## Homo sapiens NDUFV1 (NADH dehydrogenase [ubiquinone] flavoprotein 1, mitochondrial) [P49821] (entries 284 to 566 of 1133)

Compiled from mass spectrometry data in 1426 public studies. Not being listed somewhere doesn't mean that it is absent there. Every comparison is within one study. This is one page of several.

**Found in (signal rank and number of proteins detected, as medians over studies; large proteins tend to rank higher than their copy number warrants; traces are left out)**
- HL-60 cells; #1000 of 4600 (6 studies, 790 to 1200)
- OCI-AML5 cells; #1100 of 5900 (1 study)
- RD cells (Homo sapiens with Enterovirus A71); #750 of 2600 (1 study)
- LNCaP AI cells; #1200 of 6700 (1 study)
- synovial fibroblasts; #1100 of 6000 (1 study)
- NCI-H929 cells; #1400 of 8500 (1 study)
- KM12C cells; #1200 of 6800 (1 study)
- hippocampal graft (Homo sapiens with Mus musculus); #1300 of 7600 (1 study)
- colorectal cancer organoids; #1000 of 4600 (4 studies, 540 to 1300)
- RH36 cells; #970 of 4300 (1 study)
- cerebellar cortex; #580 of 1500 (1 study)
- Huh7 cells (Homo sapiens with MERS coronavirus); #1200 of 6900 (1 study)
- RCC4 cells; #1200 of 6300 (1 study)
- renal proximal tubular epithelial cells; #1300 of 7500 (1 study)
- CD8+ T cell clones; #800 of 2800 (1 study)
- amniotic fluid cells; #780 of 2700 (1 study)
- HSC-6 cells; #860 of 3200 (1 study)
- SW620 cells; #1200 of 6500 (5 studies, 1000 to 1800)
- conventional CD4+ T cells; #830 of 3000 (1 study)
- intermediate monocytes; #970 of 4100 (1 study)
- neural progenitor cells; #1200 of 6500 (4 studies, 870 to 1800)
- glomeruli; #960 of 4000 (2 studies, 930 to 990)
- EA.hy926 cells; #1400 of 7900 (2 studies, 1200 to 1500)
- urothelial tumoroids; #940 of 3800 (1 study)
- NB4 cells; #1100 of 4900 (2 studies, 810 to 1300)
- urothelial cells (Homo sapiens with BK polyomavirus); #1300 of 7500 (1 study)
- regulatory T cells; #850 of 3100 (1 study)
- MNT-1 cells; #1200 of 5800 (2 studies, 730 to 1600)
- HepAD38 cells; #1000 of 4400 (1 study)
- A549 cells (Homo sapiens with Simian adenovirus Y25 with Severe acute respiratory syndrome coronavirus 2); #1200 of 6400 (1 study)
- kidney endothelial cells; #1400 of 8500 (1 study)
- 293T cells; #1100 of 5400 (2 studies)
- thyroid gland; #980 of 4100 (2 studies, 950 to 1000)
- MDA-MB-231-LM2 cells; #1100 of 5600 (1 study)
- bladder cancer cell lines; #1100 of 4900 (1 study)
- LN-229 cells; #820 of 2900 (1 study)
- Huh7 cells (Homo sapiens with Severe acute respiratory syndrome coronavirus 2); #1200 of 5900 (2 studies, 1000 to 1400)
- astrocytes; #970 of 4000 (3 studies, 760 to 1700)
- Calu-3 cells (Homo sapiens with Severe acute respiratory syndrome coronavirus 2); #1300 of 7400 (4 studies, 920 to 2700)
- QH cells; #920 of 3500 (1 study)
- WM239A cells; #1300 of 7200 (1 study)
- liver spheroids; #950 of 3700 (2 studies, 720 to 1200)
- induced regulatory T cells; #920 of 3500 (1 study)
- B cells; #1000 of 4400 (2 studies, 870 to 1200)
- H1299 cells; #1300 of 7300 (3 studies, 1000 to 1300)
- AMO-1 cells; #980 of 3900 (2 studies, 910 to 1000)
- HLE-B3 cells; #1100 of 4600 (1 study)
- KG-1 cells; #1200 of 6000 (1 study)
- iPSC-derived astrocytes (Homo sapiens with JC polyomavirus); #1400 of 7600 (1 study)
- brain endothelial cells; #1400 of 8500 (1 study)
- MRC-5 cells (Homo sapiens with Simian adenovirus Y25 with Severe acute respiratory syndrome coronavirus 2); #1200 of 5900 (1 study)
- SK-MEL-239 cells; #1100 of 4700 (1 study)
- pancreatic tumor epithelium; #890 of 3200 (1 study)
- A549-ACE2 cells (Homo sapiens with Severe acute respiratory syndrome-related coronavirus); #1200 of 5700 (1 study)
- MAST109 cells; #1500 of 8700 (1 study)
- renal proximal tubular epithelial cells (Homo sapiens with BK polyomavirus); #1400 of 7500 (1 study)
- MDA-MB-435 cells; #720 of 2000 (1 study)
- HMy2.C1R cells; #1400 of 7700 (1 study)
- ES-2 cells; #1100 of 4800 (1 study)
- A549-ACE2 cells (Homo sapiens with Severe acute respiratory syndrome coronavirus 2); #1200 of 5700 (3 studies, 830 to 1900)
- MOLM-13 cells; #1100 of 4800 (4 studies, 870 to 1400)
- OE33 cells; #1100 of 4600 (2 studies, 830 to 1300)
- D283 Med cells; #1600 of 9600 (1 study)
- kidney tubular epithelial cells; #1500 of 9200 (1 study)
- T24 cells; #1200 of 5700 (3 studies, 970 to 1500)
- breast; #1000 of 4200 (4 studies, 820 to 1300)
- HD-MB03 cells; #1100 of 4300 (2 studies, 920 to 1200)
- HPNE cells; #1100 of 4900 (1 study)
- SK-N-SH cells; #930 of 3300 (1 study)
- Caco-2 cells; #1200 of 5200 (5 studies, 890 to 1600)
- colorectal adenoma; #1200 of 5200 (2 studies, 1100 to 1200)
- oral squamous cell carcinoma; #1100 of 4600 (1 study)
- fibroblasts; #1200 of 5700 (6 studies, 850 to 2700)
- BT-474 cells; #1200 of 5800 (4 studies, 790 to 3700)
- HFFF-TERT fibroblasts (Homo sapiens with Human betaherpesvirus 5); #1400 of 7000 (2 studies, 1100 to 1600)
- endothelial cells; #1100 of 4300 (1 study)
- SK-N-BE(2)-C cells; #1100 of 4700 (1 study)
- KG-1a cells; #1300 of 6000 (1 study)
- hTERT RPE-1 cells; #1400 of 7100 (3 studies, 670 to 2400)
- skull; #1100 of 4200 (2 studies, 900 to 1200)
- A549 cells (Homo sapiens with Severe acute respiratory syndrome coronavirus 2); #1000 of 4100 (4 studies, 970 to 1900)
- MCF-7 cells; #1100 of 4400 (34 studies, middle half 920 to 1300)
- vertebra bone marrow; #1200 of 5400 (1 study)
- tonsil; #1200 of 5000 (1 study)
- ascending colon; #780 of 2300 (1 study)
- dermal microvascular endothelial cells; #1300 of 6700 (2 studies, 1200 to 1500)
- CaOV3 cells; #1200 of 5000 (1 study)
- HUVEC-CS cells; #1300 of 5900 (1 study)
- 1321N1 cells; #1700 of 11000 (1 study)
- CD4+ CAR-T cells; #1200 of 5100 (1 study)
- glioblastoma; #1000 of 3600 (7 studies, 670 to 1400)
- lymphoblastoid cells; #1000 of 3600 (2 studies, 790 to 1200)
- ovarian carcinoma; #1100 of 4400 (1 study)
- esophagus; #970 of 3400 (5 studies, 430 to 1900)
- breast tumor; #1100 of 4100 (7 studies, 390 to 1700)
- THP-1 macrophages (Homo sapiens with Vaccinia virus); #1400 of 7200 (1 study)
- cerebral organoids; #1300 of 5700 (8 studies, middle half 1100 to 1500)
- cancer cell lines; #1400 of 6900 (2 studies, 950 to 1800)
- ovarian tumor; #1400 of 7300 (3 studies, 760 to 1500)
- aortic smooth muscle cells; #1200 of 5300 (1 study)
- Caco-2 cells (Homo sapiens with Severe acute respiratory syndrome coronavirus 2); #1200 of 5100 (4 studies, 1100 to 1600)
- melanoma; #1400 of 7300 (3 studies, 1200 to 4500)
- liver endothelial cells; #1500 of 8400 (1 study)
- OCI-Ly1 cells; #1500 of 7900 (1 study)
- SH-SY5Y cells; #1400 of 7300 (14 studies, middle half 1200 to 1700)
- bone marrow; #1000 of 3800 (2 studies, 870 to 1200)
- skeletal muscle myotubes; #990 of 3400 (2 studies, 930 to 1100)
- VL-17A cells; #1300 of 6100 (1 study)
- NCI-H1568 cells; #1400 of 7200 (1 study)
- cardiac endothelial cells; #1600 of 8400 (1 study)
- iPSC-derived midbrain dopaminergic neurons; #1400 of 6800 (2 studies, 1200 to 1600)
- GAMG cells; #1400 of 7000 (2 studies, 750 to 2100)
- A549-ACE2 cells; #1300 of 5700 (3 studies, 720 to 1800)
- SNU-C5 cells (Homo sapiens with Escherichia coli); #1600 of 9100 (1 study)
- A673 cells; #1300 of 5900 (2 studies, 1100 to 1500)
- WaGa cells (Homo sapiens with Merkel cell polyomavirus); #1100 of 4200 (1 study)
- HBEC3-KT cells; #1200 of 4600 (1 study)
- visceral adipose tissue; #830 of 2400 (2 studies, 770 to 900)
- SF188 cells; #900 of 2800 (1 study)
- bronchial epithelial cells; #1200 of 4600 (2 studies, 780 to 1500)
- DAOY cells; #1300 of 5900 (2 studies, 1200 to 1500)
- iPSC-derived astrocytes; #1400 of 6800 (4 studies, 1200 to 1900)
- NCH82 cells; #880 of 2600 (1 study)
- bronchoalveolar lavage fluid; #1200 of 4600 (1 study)
- SW480 and SW620 cells; #1000 of 3700 (1 study)
- iPSC-derived endothelial cells; #1400 of 6700 (1 study)
- pancreatic tumor; #1200 of 5100 (4 studies, 870 to 1600)
- HFFF2 cells; #1400 of 6700 (1 study)
- activated CD4+ T cells; #1000 of 3400 (1 study)
- T-REx-293 cells; #1500 of 7100 (2 studies, 1200 to 1700)
- HUVEC; #1400 of 6500 (5 studies, 1000 to 2000)
- Huh7 cells (Homo sapiens with SARS coronavirus); #1400 of 6500 (1 study)
- dermal fibroblasts; #1300 of 5300 (10 studies, middle half 1200 to 1700)
- THP-1 cells (Homo sapiens with Semliki Forest virus); #1200 of 4900 (1 study)
- NBL-S cells; #1100 of 3900 (1 study)
- HEK293 cells; #1400 of 5900 (49 studies, middle half 1100 to 1700)
- thrombus; #740 of 1800 (2 studies)
- NCI-H2030 cells; #1300 of 5600 (2 studies, 1100 to 1500)
- medulla oblongata; #950 of 2900 (1 study)
- stem cell-derived cerebral organoids; #1300 of 5600 (1 study)
- 451Lu cells; #1100 of 4000 (1 study)
- duodenum; #640 of 1300 (2 studies, 640 to 650)
- H460 cells; #1200 of 4800 (2 studies, 900 to 1500)
- sperm; #1000 of 3300 (8 studies, middle half 920 to 1100)
- MEG-01 cells; #1500 of 7300 (2 studies, 1400 to 1600)
- bone marrow mesenchymal stromal cells; #1200 of 4800 (2 studies, 1200 to 1300)
- gingival fibroblasts (Homo sapiens with Human alphaherpesvirus 1); #1300 of 5200 (1 study)
- glioblastoma tumor; #1000 of 3100 (1 study)
- lung microvascular endothelial cells; #1200 of 4600 (1 study)
- pancreatic ductal adenocarcinoma xenograft (Homo sapiens with Mus musculus); #940 of 2800 (1 study)
- oral squamous cell carcinoma tissue; #740 of 1700 (1 study)
- SNU-C5 cells; #1600 of 8000 (1 study)
- Mast97 cells; #1700 of 8700 (1 study)
- MDA-MB-468 cells; #1300 of 5600 (5 studies, 780 to 1600)
- MD55A3 cells; #1600 of 7700 (1 study)
- SK-N-SH cells (Homo sapiens with Severe acute respiratory syndrome coronavirus 2); #1200 of 4600 (1 study)
- high-grade glioma; #1100 of 3500 (2 studies, 810 to 1300)
- low-density neutrophils; #1000 of 3200 (1 study)
- HCT116 cells; #1300 of 5300 (33 studies, middle half 1000 to 1600)
- A375 cells; #1400 of 5900 (14 studies, middle half 1100 to 1700)
- olfactory mucosa; #1000 of 3300 (1 study)
- C3A cells; #1100 of 3400 (1 study)
- RD cells; #1600 of 7700 (2 studies, 1400 to 1800)
- trophoblast stem cells; #1300 of 5200 (2 studies)
- colorectal tumor; #1200 of 4000 (5 studies, 820 to 2100)
- stem cell-derived islets; #1200 of 4700 (1 study)
- subcutaneous adipose tissue; #1000 of 3100 (4 studies, 500 to 1600)
- liver metastasis; #1500 of 7000 (1 study)
- iPSC-derived macrophages; #1200 of 4500 (4 studies, 1000 to 1300)
- K562 cells; #1400 of 6000 (22 studies, middle half 1200 to 1700)
- PLB-985 cells; #1400 of 5900 (1 study)
- germinal vesicle oocytes; #1400 of 6000 (1 study)
- colon submucosa/wall; #1000 of 3000 (1 study)
- KM12SM cells; #1500 of 6700 (1 study)
- SD-1 cells; #1400 of 5700 (1 study)
- CD8+ T cells; #940 of 2600 (3 studies, 740 to 1900)
- ARPE-19 cells; #1500 of 6600 (2 studies, 1200 to 1800)
- T2 cells; #1300 of 4700 (1 study)
- induced pluripotent stem cells; #1600 of 7300 (18 studies, middle half 1200 to 1700)
- SUIT-2.028 cells; #770 of 1700 (1 study)
- neuroepithelial stem cells; #1000 of 3200 (1 study)
- HaCaT cells; #1200 of 3900 (7 studies, 500 to 1900)
- BLM cells; #1600 of 7700 (1 study)
- esophageal epithelium; #920 of 2500 (1 study)
- pluripotent stem cells; #1400 of 5600 (1 study)
- oocytes; #810 of 1900 (1 study)
- Panc-1 cells; #1400 of 5900 (7 studies, 570 to 2100)
- OCI-AML3 cells; #1200 of 4300 (3 studies, 1200 to 2100)
- cytotrophoblast progenitor cells; #1000 of 2900 (1 study)
- air-liquid interface bronchial epithelial cultures (Homo sapiens with Rhinovirus C); #810 of 1900 (1 study)
- lung; #1200 of 4000 (8 studies, middle half 900 to 1600)
- HepaRG cells; #880 of 2200 (3 studies, 780 to 980)
- IMR-90 cells; #1600 of 7500 (1 study)
- cortical plate; #950 of 2600 (1 study)
- HEL cells; #1400 of 5500 (1 study)
- RKO cells; #1400 of 5600 (8 studies, middle half 1200 to 1600)
- colon cancer cells; #1500 of 6100 (1 study)
- PC-3 cells; #1400 of 5800 (10 studies, middle half 1200 to 1800)
- HAP1 cells; #1600 of 7000 (12 studies, middle half 1200 to 2100)
- CD8+ CAR-T cells; #1500 of 6400 (1 study)
- HFFF2 cells (Homo sapiens with Human betaherpesvirus 5); #1500 of 6800 (1 study)
- A375R cells; #1400 of 5600 (1 study)
- HMC3 cells; #1700 of 8100 (2 studies, 1200 to 2200)
- dermal lymphatic endothelial cells; #1300 of 4600 (1 study)
- 3D bone model; #1100 of 3300 (1 study)
- bone marrow stromal stem cells; #1100 of 3700 (1 study)
- OV81.2 cells; #1600 of 7200 (1 study)
- monocyte-derived macrophages; #1300 of 5000 (8 studies, middle half 950 to 1500)
- pluripotent stem cell-derived neurons; #1200 of 4100 (1 study)
- skin fibroblasts; #1200 of 4300 (8 studies, middle half 950 to 2000)
- NUGC cells; #900 of 2200 (1 study)
- HEK293T cells; #1400 of 5300 (44 studies, middle half 1000 to 1800)
- coronary artery endothelial cells; #1300 of 4700 (3 studies, 470 to 1300)
- iPSC-derived cortical neurons; #1400 of 5500 (2 studies, 1100 to 1700)
- THP-1 cells; #1300 of 4400 (19 studies, middle half 1000 to 1500)
- terminal ileum; #750 of 1500 (1 study)
- skin; #1100 of 3400 (11 studies, middle half 940 to 1200)
- HEL92.1.7 cells; #1500 of 5800 (1 study)
- GP2d cells; #1500 of 6200 (1 study)
- embryonic stem cells; #1600 of 7100 (6 studies, 1100 to 2600)
- granulosa cells; #1200 of 4000 (4 studies, 930 to 1500)
- epidermis; #930 of 2300 (3 studies, 840 to 1100)
- pancreatic neuroendocrine neoplasm; #1600 of 7000 (1 study)
- T cells; #1200 of 3900 (6 studies, 880 to 1600)
- GSC456 glioblastoma stem cells; #1600 of 7000 (1 study)
- kidney organoids; #1300 of 4200 (1 study)
- SK-N-SH cells (Homo sapiens with Japanese encephalitis virus); #1100 of 3200 (1 study)
- KM12 cells; #1500 of 5500 (2 studies, 1400 to 1600)
- pancreatic cancer cells; #1600 of 6300 (3 studies, 530 to 2000)
- HFFF-TERT fibroblasts (Homo sapiens with Vaccinia virus); #1600 of 6900 (2 studies, 1600 to 1700)
- HSB-2 cells; #1100 of 3300 (1 study)
- naive pluripotent stem cells; #1300 of 4300 (1 study)
- lentoid bodies; #1900 of 8700 (1 study)
- BT40 cells; #1400 of 4600 (1 study)
- brain organoids (Homo sapiens with Oropouche virus); #1400 of 5200 (1 study)
- OMM2.3 cells; #1100 of 3300 (1 study)
- SK-OV-3 cells; #1300 of 4400 (4 studies, 1100 to 2000)
- cultured breast cell line; #1700 of 6900 (1 study)
- DLD-1 cells; #1200 of 3800 (9 studies, middle half 1200 to 1500)
- Huh1 cells; #1500 of 5900 (2 studies, 1200 to 1900)
- Huh7 xenograft tumor (Homo sapiens with Mus musculus); #1300 of 4400 (1 study)
- BPH1 cells; #800 of 1600 (1 study)
- BxPC-3 cells; #1200 of 3300 (3 studies, 1200 to 1500)
- alveolar type 2 epithelial cells; #1000 of 2600 (1 study)
- diffuse intrinsic pontine glioma cells; #1000 of 2600 (1 study)
- HK-2 cells; #1400 of 4600 (2 studies, 1300 to 1400)
- H1792 cells; #1100 of 2900 (1 study)
- Ramos cells; #1400 of 4500 (5 studies, 630 to 1400)
- fibroblasts (Homo sapiens with human cytomegalovirus); #1600 of 6600 (1 study)
- NCI-H1975 cells; #1500 of 5500 (2 studies, 1200 to 1800)
- naive B cells; #1200 of 3300 (2 studies, 1100 to 1200)
- MM.1S cells; #1500 of 5600 (8 studies, middle half 1200 to 2100)
- bronchial epithelial cells (Homo sapiens with Severe acute respiratory syndrome-related coronavirus); #1500 of 5400 (1 study)
- HFFF-TERT fibroblasts; #1700 of 6900 (2 studies, 1600 to 1700)
- MRC-5 cells; #1600 of 5900 (1 study)
- blood outgrowth endothelial cells; #1800 of 8300 (1 study)
- Hs 578T cells; #1500 of 5600 (2 studies, 1100 to 2000)
- telencephalic organoids; #1600 of 5900 (1 study)
- skin-derived mast cells; #1300 of 4100 (1 study)
- CHP-212 cells; #890 of 1900 (1 study)
- intestine; #1000 of 2600 (1 study)
- 143B cells; #1400 of 4500 (1 study)
- dental pulp stem cells; #1300 of 4400 (1 study)
- SK-N-SH cells (Homo sapiens with West Nile virus); #1200 of 3200 (1 study)
- UMRC-2 cells; #1000 of 2400 (1 study)
- HCT-15 cells; #1600 of 5900 (2 studies, 450 to 2700)
- MelJuSo cells; #1500 of 5000 (2 studies, 1000 to 1900)
- skin mast cells; #1100 of 2900 (1 study)
- SKM-1 cells; #1600 of 6000 (1 study)
- trophectoderm-like cells; #1900 of 8600 (1 study)
- HFF-1 cells (Homo sapiens with Monkeypox virus); #1100 of 3000 (1 study)
- meningioma; #830 of 1600 (2 studies, 630 to 1000)
- MO3.13 cells; #1000 of 2400 (2 studies, 980 to 1100)
- PNT1A cells; #1500 of 5300 (1 study)
- ileal surface epithelium; #680 of 1100 (1 study)
- SCC-25 cells; #1200 of 3300 (1 study)
- HT-29 cells; #1800 of 7100 (6 studies, 710 to 2300)
- olfactory neuroepithelial cells; #1100 of 2900 (1 study)
- fibroblasts (Homo sapiens with Human betaherpesvirus 5); #1700 of 6900 (1 study)
- EOL-1 cells; #1600 of 5900 (1 study)
- OCI-AML2 cells; #1500 of 5200 (2 studies)
- KURAMOCHI cells; #1500 of 5100 (1 study)
- keratinocytes; #1300 of 4100 (6 studies, 450 to 1900)